Title: Free amino acids in human vitreous humor from epiretinal membrane surgery

Vitreous humor was collected during eye surgery from patients with an epiretinal membrane, a fibrous sheet that grows over the inner surface of the retina. No treatment was involved. Free amino acids were measured by gas chromatography–mass spectrometry.

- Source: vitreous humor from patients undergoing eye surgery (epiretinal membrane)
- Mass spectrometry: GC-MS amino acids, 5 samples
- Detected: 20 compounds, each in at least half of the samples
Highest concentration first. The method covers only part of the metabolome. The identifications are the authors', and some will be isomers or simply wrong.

Glutamine; Valine; Lysine; Alanine; Leucine; Serine; Threonine; Phenylalanine; Tyrosine; Isoleucine; Histidine; Asparagine; Proline; Ornithine; Methionine; Tryptophan; Glycine; Hydroxyproline; Glutamic acid; Aspartic acid.

Glutamine is by far the most abundant amino acid, which fits its role in the retinal glutamate–glutamine cycle run by Müller glia. Essential amino acids such as valine, lysine and leucine rank high. The excitatory neurotransmitters glutamate and aspartate are among the least abundant.